**Equus caballus COMM domain-containing protein 1 (COMMD1) [A0A9L0RBV5]**

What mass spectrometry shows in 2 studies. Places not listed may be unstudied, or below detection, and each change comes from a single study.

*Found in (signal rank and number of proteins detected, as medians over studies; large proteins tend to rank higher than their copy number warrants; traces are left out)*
  superficial digital flexor tendon; #2200 of 4600 (1 study)
  deep digital flexor tendon; #2300 of 3900 (1 study)
  left ventricle; #2900 of 4500 (1 study)
  left atrium; #3100 of 4500 (1 study)